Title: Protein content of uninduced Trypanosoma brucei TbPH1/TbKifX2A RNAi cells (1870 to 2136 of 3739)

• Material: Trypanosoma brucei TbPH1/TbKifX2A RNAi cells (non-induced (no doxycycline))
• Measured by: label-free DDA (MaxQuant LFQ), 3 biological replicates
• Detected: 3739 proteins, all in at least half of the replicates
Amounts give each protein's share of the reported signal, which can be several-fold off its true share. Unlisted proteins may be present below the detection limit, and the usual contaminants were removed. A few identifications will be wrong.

• hypothetical protein, conserved (Tb927.10.13450)	56 ppm
• Guide RNA binding complex protein 5 (Tb927.10.11870)	56 ppm
• dynein light chain, putative (Tb927.5.4440)	55 ppm
• predicted WD40 repeat protein (Tb927.11.460)	55 ppm
• Coatomer subunit gamma (Tb927.11.11900)	55 ppm
• ZFP family member, putative (Tb927.3.740)	55 ppm
• AAA domain (dynein-related subfamily)/von Willebrand factor type A domain containing protein, putative (Tb927.5.2890)	55 ppm
• Component of motile flagella 3 (Tb927.5.2950)	55 ppm
• zinc-finger of a C2HC-type, putative (Tb927.7.7030)	55 ppm
• Pre-rRNA-processing protein ESF1, putative (Tb927.10.7810)	55 ppm
• Mitochondrial import inner membrane translocase subunit TIM50 (Tb927.3.2110)	55 ppm
• Protein of unknown function (DUF1014), putative (Tb927.11.4360)	55 ppm
• NADPH--cytochrome P450 reductase, putative (Tb927.11.8380)	55 ppm
• ATP-dependent DEAD/H RNA helicase, putative (Tb927.10.10380)	55 ppm
• Autophagy-related protein 27, putative (Tb927.6.3940)	55 ppm
• RGG protein (Tb927.6.2330)	55 ppm
• hypothetical protein, conserved (Tb927.8.1230)	55 ppm
• Nucleoporin NUP140 (Tb927.11.11090)	55 ppm
• GPI transamidase subunit 16, putative (Tb927.4.1920)	55 ppm
• SRP19 protein, putative (Tb927.10.14130)	55 ppm
• GTP-binding protein, putative (Tb927.7.580)	55 ppm
• hypothetical protein, conserved (Tb927.11.2340)	55 ppm
• UDP-galactose 4-epimerase (Tb927.11.2730)	55 ppm
• hypothetical protein, conserved (Tb927.10.5220)	55 ppm
• Yip1 domain containing protein, putative (Tb927.6.1540)	55 ppm
• cyclophilin type peptidyl-prolyl cis-trans isomerase, putative (Tb927.11.9450)	55 ppm
• Trans-2-enoyl-ACP reductase 1, putative (Tb927.9.7190)	55 ppm
• hypothetical protein, conserved (Tb927.10.12360)	55 ppm
• cytochrome c oxidase assembly factor, putative (Tb927.9.8680)	55 ppm
• 20S-pre-rRNA D-site endonuclease NOB1 (Tb927.11.10860)	55 ppm
• tatD related deoxyribonuclease, putative (Tb927.11.6090)	55 ppm
• ADP-ribosylation factor GTPase activating protein, putative (Tb927.11.9470)	55 ppm
• serine/threonine protein phosphatase 2A regulatory subunit, putative (Tb927.1.1380)	54 ppm
• beta-ketoacyl-ACP reductase 3, putative (Tb927.8.6410)	54 ppm
• pyruvate dehydrogenase (lipoamide) kinase, putative (Tb927.11.4780)	54 ppm
• 13 kDa deflagellation-inducible protein, putative (Tb927.10.14110)	54 ppm
• hypothetical protein, conserved (Tb927.11.7250)	54 ppm
• Histidine phosphatase superfamily (branch 1), putative (Tb927.9.9710)	54 ppm
• 3-5 exonuclease (Tb927.8.3710)	54 ppm
• ISWI complex protein (Tb927.10.5450)	54 ppm
• Protein of unknown function (DUF2009), putative (Tb927.9.10690)	54 ppm
• hypothetical protein, conserved (Tb927.10.15220)	54 ppm
• hypothetical protein, conserved (Tb927.5.600)	54 ppm
• hypothetical protein, conserved (Tb927.8.1140)	54 ppm
• sec1 family transport protein, putative (Tb927.9.1780)	54 ppm
• RNA-binding protein, putative (Tb927.11.16020)	54 ppm
• TPR repeat, putative (Tb927.4.920)	54 ppm
• GTP-binding protein, putative (Tb927.5.4310)	54 ppm
• Hydin (Tb927.6.3150)	54 ppm
• nucleoside diphosphate kinase, putative (Tb927.9.11260)	54 ppm
• hypothetical protein, conserved (Tb927.4.1890)	54 ppm
• Alpha/beta hydrolase family, putative (Tb927.11.3690)	54 ppm
• hypothetical protein, conserved (Tb927.5.4390)	54 ppm
• Guide RNA binding complex protein 6 (Tb927.5.3010)	54 ppm
• RNA helicase Prp43 (Tb927.5.1150)	54 ppm
• PQQ-like domain/WD domain, G-beta repeat/Utp21 specific WD40 associated putative domain containing protein, putative (Tb927.11.10480)	54 ppm
• HECT-domain (ubiquitin-transferase), putative (Tb927.11.14330)	54 ppm
• hypothetical protein, conserved (Tb927.11.7850)	54 ppm
• vesicle-associated membrane protein, putative (Tb927.10.790)	54 ppm
• esterase, putative (Tb927.2.4930)	54 ppm
• hypothetical protein, conserved (Tb927.3.2750)	54 ppm
• NUDIX hydrolase 3, putative (Tb927.11.9810)	53 ppm
• Ribosomal L28e protein family/Mak16 protein C-terminal region, putative (Tb927.7.3380)	53 ppm
• Uncharacterized protein (Tb11.02.5105b)	53 ppm
• signal recognition particle receptor beta subunit, putative (Tb927.2.4090)	53 ppm
• kinetoplast polyadenylation/uridylation factor 2 (Tb927.11.14380)	53 ppm
• Nodulin-like, putative (Tb927.11.6040)	53 ppm
• mitochondrial import inner membrane translocase subunit, putative (Tb927.11.5390)	53 ppm
• RNA-binding protein, putative (Tb927.11.350)	53 ppm
• regulator of chromosome condensation 1-like protein (Tb927.11.10330)	53 ppm
• WD domain, G-beta repeat, putative (Tb927.8.6770)	53 ppm
• Present in the outer mitochondrial membrane proteome 2 (Tb927.9.2650)	53 ppm
• hypothetical protein, conserved (Tb927.9.6580)	53 ppm
• hypothetical protein, conserved (Tb927.10.1660)	53 ppm
• transporter, putative (Tb927.10.14090)	53 ppm
• macrophage infectivity potentiator, precursor, putative (Tb927.10.15590)	53 ppm
• hypothetical protein, conserved (Tb927.8.5300)	53 ppm
• rac serine-threonine kinase, putative (Tb927.6.2250)	53 ppm
• hypothetical protein, conserved (Tb927.8.2570)	53 ppm
• Voltage-dependent calcium channel subunit, putative (Tb927.10.2880)	53 ppm
• NAD dependent epimerase/dehydratase family, putative (Tb927.7.4440)	53 ppm
• Nucleoporin NUP82 (Tb927.9.14240)	53 ppm
• von Willebrand factor type A domain containing protein, putative (Tb927.7.4460)	53 ppm
• hypothetical protein, conserved (Tb927.11.3710)	53 ppm
• serine/threonine-protein kinase NRKB, putative (Tb927.8.6930)	53 ppm
• exopolyphosphatase (Tb927.9.3280)	52 ppm
• hypothetical protein, conserved (Tb927.9.13470)	52 ppm
• hypothetical protein, conserved (Tb927.10.6820)	52 ppm
• hypothetical protein, conserved (Tb927.11.10720)	52 ppm
• rhodanese-like domain containing protein, putative (Tb927.11.13610)	52 ppm
• protein I/6 (Tb927.7.3450)	52 ppm
• N-acetyltransferase B complex (NatB) non catalytic subunit, putative (Tb927.6.1950)	52 ppm
• predicted zinc finger protein (Tb927.9.10570)	52 ppm
• SUMO-interacting motif-containing protein (Tb927.9.1410)	52 ppm
• NADH-ubiquinone oxidoreductase B14 subunit (Tb927.10.14860)	52 ppm
• SWI/SNF-related matrix-associated actin-dependent regulator of chromatin subfamily A-like protein, putative (Tb927.11.5260)	52 ppm
• Fibronectin type III domain containing protein, putative (Tb927.9.1750)	52 ppm
• hypothetical protein, conserved (Tb927.10.5790)	52 ppm
• hypothetical protein, conserved (Tb927.10.9920)	52 ppm
• symplekin, putative (Tb927.4.4930)	52 ppm
• hypothetical protein, conserved (Tb927.10.820)	52 ppm
• dihydrolipoamide dehydrogenase (Tb927.4.5040)	52 ppm
• ubiquitin carboxyl-terminal hydrolase, putative (Tb927.9.5520)	52 ppm
• E3 ubiquitin-protein ligase HEL2, putative (Tb927.6.2710)	52 ppm
• lipoic acid synthetase, mitochondrial precursor, putative (Tb927.10.15010)	52 ppm
• ISWI complex protein (Tb927.7.1060)	52 ppm
• inositol-1,4,5-trisphosphate (IP3) 5-phosphatase, putative (Tb927.11.6270)	52 ppm
• hypothetical protein, conserved (Tb927.5.1690)	52 ppm
• hypothetical protein (Tb927.11.3370)	52 ppm
• Double RNA binding domain protein 9 (Tb927.9.13280)	52 ppm
• C-terminal motor kinesin, putative (Tb927.10.14890)	52 ppm
• enolase, putative (Tb927.11.16410)	52 ppm
• Transmembrane proteins 14C, putative (Tb927.11.15080)	52 ppm
• intraflagellar transport protein 140 (Tb927.10.14470)	52 ppm
• kinetoplast poly(A) polymerase 1 (Tb927.11.7960)	51 ppm
• Cytokinesis initiation factor 4 (Tb927.10.8240)	51 ppm
• hypothetical protein, conserved (Tb927.7.4760)	51 ppm
• ATP-dependent DEAD/H RNA helicase, putative (Tb927.10.6260)	51 ppm
• GPI-anchor transamidase subunit 8 (GPI8) (Tb927.10.13860)	51 ppm
• Nucleolar protein,Nop52, putative (Tb927.8.5490)	51 ppm
• hypothetical protein, conserved (Tb927.10.5630)	51 ppm
• hypothetical protein, conserved (Tb927.11.2620)	51 ppm
• Ribosome biogenesis protein Nop16, putative (Tb927.8.4290)	51 ppm
• acyltransferase, putative (Tb927.3.4820)	51 ppm
• Gcd10p family, putative (Tb927.10.9020)	51 ppm
• hypothetical protein, conserved (Tb927.7.1310)	51 ppm
• hypothetical protein, conserved (Tb927.5.780)	51 ppm
• hypothetical protein, conserved (Tb927.9.1470)	51 ppm
• hypothetical protein, conserved (Tb927.10.4850)	51 ppm
• chaperone protein DnaJ, putative (Tb927.8.8310)	51 ppm
• hypothetical protein, conserved (Tb927.5.1230)	51 ppm
• hypothetical protein, conserved (Tb927.10.1960)	51 ppm
• hypothetical protein, conserved (Tb927.5.4410)	51 ppm
• cyclin dependent kinases regulatory subunit, putative (Tb927.11.16390)	51 ppm
• glucosamine-fructose-6-phosphate aminotransferase, putative (Tb927.7.5560)	51 ppm
• AMP-activated kinase, alpha 1 (Tb927.10.5310)	51 ppm
• Mitoribosomal SSU assembly factor 21 (Tb927.3.970)	51 ppm
• hypothetical protein, conserved (Tb927.9.14100)	50 ppm
• hypothetical protein, conserved (Tb927.10.9890)	50 ppm
• L-galactonolactone oxidase (Tb927.5.2650)	50 ppm
• Paraflagellar rod (PFR) assembly factor 1 (Tb927.10.8870)	50 ppm
• DNA-directed RNA polymerase II, putative (Tb927.11.2200)	50 ppm
• Cytoplasmic dynein 2 heavy chain (DYNC2H1), putative (Tb927.4.560)	50 ppm
• Ribosomal RNA processing protein 41A (Tb927.10.7450)	50 ppm
• Acidic leucine-rich nuclear phosphoprotein 32 family member (Tb927.5.1270)	50 ppm
• Ras-related protein RAB2B, putative (Tb927.11.15240)	50 ppm
• kinetoplast ribosomal PPR-repeat containing protein 8 (Tb927.3.5240)	50 ppm
• hypothetical protein, conserved (Tb927.10.11150)	50 ppm
• Component of motile flagella 17 (Tb927.10.650)	50 ppm
• Iron-sulfur cluster assembly protein (Tb927.9.11720)	50 ppm
• Cytochrome c oxidase biogenesis protein Cmc1 like, putative (Tb927.7.5260)	50 ppm
• RNA polymerase-associated protein CTR9, putative (Tb927.3.3220)	50 ppm
• Zinc finger CCCH domain-containing protein 37 (Tb927.10.12780)	50 ppm
• Intraflagellar transport complex B protein 46 C terminal, putative (Tb927.6.3100)	50 ppm
• CHAT domain containing protein, putative (Tb927.9.15290)	50 ppm
• hypothetical protein, conserved (Tb927.10.4010)	50 ppm
• hypothetical protein, conserved (Tb927.4.1420)	50 ppm
• hypothetical protein, conserved (Tb927.9.9230)	50 ppm
• LSU ribosomal protein, mitochondrial, putative (Tb927.10.12050)	50 ppm
• hypothetical protein, conserved (Tb927.5.1940)	50 ppm
• hypothetical protein, conserved (Tb927.8.3210)	50 ppm
• flagellum transition zone component (Tb927.10.8590)	50 ppm, detected in 2 of 3
• beta adaptin, putative (Tb927.10.8040)	50 ppm
• dihydroorotase, putative (Tb927.8.5630)	50 ppm
• NADH-ubiquinone oxidoreductase complex I subunit, putative (Tb927.8.6960)	50 ppm
• trypanin (Tb927.10.6350)	50 ppm
• hypothetical protein (Tb927.9.10790)	50 ppm
• Flagellum attachment zone protein 5 (Tb927.10.8830)	49 ppm
• hypothetical protein, conserved (Tb927.11.12070)	49 ppm
• hypothetical protein, conserved (Tb927.6.620)	49 ppm
• hypothetical protein, conserved (Tb927.7.6820)	49 ppm
• zinc-finger protein, conserved (Tb927.6.3540)	49 ppm
• mitochondrial DNA primase (Tb927.8.2550)	49 ppm
• RNA-binding protein, putative (Tb927.6.4530)	49 ppm
• Guide RNA binding complex protein 7 (Tb927.11.9140)	49 ppm
• Dynein intermediate chain 138 (Tb927.2.4060)	49 ppm
• repressor activator protein 1 (Tb927.11.370)	49 ppm
• brix domain containing protein, putative (Tb927.3.2830)	49 ppm
• DNA mismatch repair protein MSH2, putative (Tb927.10.11020)	49 ppm
• vacuolar sorting protein, putative (Tb927.11.14290)	49 ppm
• Nucleoporin NUP53a (Tb927.11.15560)	49 ppm
• hypothetical protein, conserved (Tb927.11.10040)	49 ppm
• Eukaryotic protein of unknown function (DUF846), putative (Tb927.2.4410)	49 ppm
• DNA topoisomerase type IB small subunit (Tb927.9.6940)	49 ppm
• Nucleolar protein 61 (Tb927.4.4950)	49 ppm
• TFIIF-stimulated CTD phosphatase, putative (Tb927.7.3750)	49 ppm
• SURF1 family, putative (Tb927.11.4680)	49 ppm
• hypothetical protein, conserved (Tb927.7.7090)	49 ppm
• Utp14 protein, putative (Tb927.10.14330)	49 ppm
• myosin heavy chain kinase A, putative (Tb927.4.4970)	49 ppm
• Present in the outer mitochondrial membrane proteome 12 (Tb927.11.2750)	49 ppm
• chaperone protein DnaJ, putative (Tb927.7.680)	49 ppm
• NUC130/3NT domain/SDA1, putative (Tb927.5.2660)	49 ppm
• conserved protein, unknown function (Tb927.1.1210)	49 ppm
• Radial spoke protein 11 (Tb927.11.13690)	49 ppm
• dynein heavy chain, putative (Tb927.10.5350)	49 ppm
• kinesin, putative (Tb927.5.2410)	49 ppm
• hypothetical protein, conserved (Tb927.11.8230)	49 ppm
• ubiquitin-conjugating enzyme E2, putative (Tb927.8.920)	49 ppm
• Enoyl-CoA hydratase/isomerase family, putative (Tb927.11.10150)	49 ppm
• Mitochondrial SSU ribosomal protein, putative (Tb927.3.2260)	48 ppm
• Vps23 core domain containing protein, putative (Tb927.11.14230)	48 ppm
• heat shock protein, putative (Tb927.10.10970)	48 ppm
• Mitochondrial SSU ribosomal protein, putative (Tb927.11.2530)	48 ppm
• hypothetical protein, conserved (Tb927.9.15070)	48 ppm
• mitochondrial ATP-dependent zinc metallopeptidase, putative (Tb927.10.7620)	48 ppm
• hypothetical protein, conserved (Tb927.9.2270)	48 ppm
• Peptidyl-prolyl cis-trans isomerase C, mitochondrial, putative (Tb927.9.14420)	48 ppm
• Nucleoporin GLE2 (Tb927.9.3760)	48 ppm
• cholinephosphate cytidylyltransferase A, putative (Tb927.10.12810)	48 ppm
• phosphomannomutase (Tb927.10.6440)	48 ppm
• Galactose oxidase, central domain containing protein, putative (Tb927.7.3090)	48 ppm
• Flagellum attachment zone protein 34 (Tb927.10.12630)	48 ppm
• inner dynein arm I1 intermediate chain, axonemal (Tb927.11.2270)	48 ppm
• Peroxisome biogenesis factor 12 (Tb927.10.15850)	48 ppm
• iron-sulfur cluster assembly protein, putative (Tb927.10.12000)	48 ppm
• pre-RNA processing PIH1/Nop17, putative (Tb927.10.12860)	48 ppm
• transcription elongation factor SPT5, putative (Tb927.2.5030)	48 ppm
• Mitochondrial pyruvate carrier 1 (Tb927.9.3780)	48 ppm
• ERV/ALR sulfhydryl oxidase domain-containing protein (Tb927.9.6060)	48 ppm
• Inner arm dynein 5-1 (Tb927.7.920)	48 ppm
• hypothetical protein, conserved (Tb927.7.4870)	48 ppm
• general transcription factor IIB (Tb927.9.5710)	48 ppm
• replication factor C subunit 3, putative (Tb927.10.7990)	48 ppm
• vacuolar ATP synthase 16 kDa proteolipid subunit, putative (Tb927.8.2100)	48 ppm
• endo-beta-N-acetylglucosaminidase, putative (Tb927.9.3400)	48 ppm
• nicotinamide/nicotinic acid mononucleotide adenylyltransferase (Tb927.5.2640)	47 ppm
• CMGC/MAPK protein kinase, putative (Tb927.10.3230)	47 ppm
• nadh-ubiquinone oxidoreductase 39 kda subunit (Tb927.10.13620)	47 ppm
• ATP-dependent DEAD/H RNA helicase, putative (Tb927.10.6290)	47 ppm
• Protein of unknown function (DUF2009), putative (Tb927.11.9880)	47 ppm
• ras-like small GTPase, putative (Tb927.11.3320)	47 ppm
• DNA ligase I, putative (Tb927.6.4780)	47 ppm
• Component of motile flagella 5 (Tb927.2.4810)	47 ppm
• hypothetical protein, conserved (Tb927.7.6640)	47 ppm
• NADPH-dependent diflavin oxidoreductase 1 (Tb927.4.1950)	47 ppm
• calcium/calmodulin-dependent protein kinase, putative (Tb927.7.6220)	47 ppm
• transport protein particle (TRAPP) component, Bet3, putative (Tb927.8.5030)	47 ppm
• AATF protein, putative (Tb927.1.1700)	47 ppm
• hydrolase, alpha/beta fold family, putative (Tb927.5.2380)	47 ppm
• Golgi SNAP receptor complex member 1, putative (Tb927.11.10270)	47 ppm
• hypothetical protein, conserved (Tb927.10.9810)	47 ppm
• ADP-ribosylation factor, putative (Tb927.9.7650)	47 ppm
• hypothetical protein, conserved (Tb927.8.2120)	47 ppm
• hypothetical protein, conserved (Tb927.11.10300)	47 ppm
• AAA domain containing protein, putative (Tb927.10.8780)	47 ppm
• CBF/Mak21 family, putative (Tb927.11.2120)	47 ppm
• translation initiation factor SUI1, putative (Tb927.7.2720)	47 ppm
• transportin2- like protein (Tb927.10.7630)	47 ppm
• pyridine nucleotide-disulphide oxidoreductase, putative (Tb927.7.4310)	47 ppm
• DNA-directed RNA polymerase I subunit RPB5z, putative (Tb927.10.13310)	47 ppm
• Outer dynein arm docking complex protein 1, putative (Tb927.5.1900)	47 ppm
• hypothetical protein, conserved (Tb927.6.1430)	47 ppm
• Retinal Maintenance, putative (Tb927.4.1690)	47 ppm
• Present in the outer mitochondrial membrane proteome 5 (Tb927.9.9080)	47 ppm
• leucine carboxyl methyltransferase, putative (Tb927.10.4460)	47 ppm
• Bifunctional NAD(P)H-hydrate repair enzyme (Tb927.7.3770)	47 ppm
• Domain of unknown function (DUF4496), putative (Tb927.11.10800)	47 ppm
• Uncharacterised ACR, YagE family COG1723, putative (Tb927.11.3700)	46 ppm
• cytosolic Fe-S cluster assembly factor NBP35, putative (Tb927.10.1690)	46 ppm
• ABC1 protein, putative (Tb927.10.9900)	46 ppm
• RAD50 DNA repair-like protein (Tb927.11.8210)	46 ppm
• tubulin binding cofactor c, putative (Tb927.10.15290)	46 ppm
• hypothetical protein, conserved (Tb927.3.3950)	46 ppm
• hypothetical protein, conserved (Tb927.9.9260)	46 ppm
• hypothetical protein, conserved (Tb927.9.10470)	46 ppm
• hypothetical protein, conserved (Tb927.9.2590)	46 ppm